I79_009516, Synaptosomal-associated protein 29 in Cricetulus griseus

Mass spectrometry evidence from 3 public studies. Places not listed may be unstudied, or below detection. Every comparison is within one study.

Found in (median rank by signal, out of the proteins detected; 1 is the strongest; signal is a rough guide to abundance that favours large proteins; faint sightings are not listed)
  CHO-K1GS cells [rank 1900 of 4700 (1 study)]
  CHO-K1 cells [rank 2600 of 5000 (2 studies, 2400 to 2800)]

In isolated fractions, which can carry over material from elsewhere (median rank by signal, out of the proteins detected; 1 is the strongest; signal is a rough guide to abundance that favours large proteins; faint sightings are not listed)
  CHO cells, subcellular fractions pooled [rank 1000 of 4600 (1 study)]

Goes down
  non-antibody-producing CHO-K1GS cells grown in shake-flask culture | stationary phase (168 h) vs exponential growth phase (96 h) | 1.5x (n=4)